**cgoX Coproporphyrinogen III oxidase in Bacillus subtilis [P32397]**

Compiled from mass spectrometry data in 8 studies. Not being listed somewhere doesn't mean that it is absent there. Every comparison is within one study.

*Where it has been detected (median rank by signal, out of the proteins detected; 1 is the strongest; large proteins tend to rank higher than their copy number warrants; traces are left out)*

* pellicle biofilm	no. 850 of 2500 (1 study)
* cultured cells	no. 860 of 1700 (6 studies, 460 to 1100)
* spores	no. 820 of 1300 (1 study)

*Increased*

* transition phase vs late exponential phase, wild type — Bacillus subtilis 168 cells grown in LB — 2.1-fold (n=4)

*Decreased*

* 60 min at 54 °C vs before heat shock, wild type — Bacillus subtilis cultures grown in LB medium at 37 °C — 1.9-fold (n=3)
* 20 h vs 8 h of biofilm growth — pellicle biofilm of Bacillus subtilis NCIB 3610 — 1.6-fold (n=3)